PC 22:5_18:0

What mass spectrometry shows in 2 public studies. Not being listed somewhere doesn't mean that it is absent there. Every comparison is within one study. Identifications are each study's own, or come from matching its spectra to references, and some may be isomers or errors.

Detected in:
- U2OS cells (Homo sapiens)  1 study
- mPDAC1 cells (Mus musculus)  1 study
- pancreatic cancer cells (Mus musculus)  1 study

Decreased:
- KrasG12D; Trp53-null mouse pancreatic ductal adenocarcinoma cells (mPDAC1) cultured in RPMI-1640; lipid-depleted vs lipid-replete serum, in RPMI: 2.8× (n=3)
- KrasG12D; Trp53-null mouse pancreatic ductal adenocarcinoma cells (mPDAC1) cultured in TIFM; lipid-depleted vs lipid-replete serum, in TIFM: 1.6× (n=3)
- KrasG12D; Trp53-null mouse pancreatic ductal adenocarcinoma cells (mPDAC1) cultured in TIFM supplemented with 1.149 mM arginine; lipid-depleted vs lipid-replete serum, in TIFM + arginine: 2× (n=3)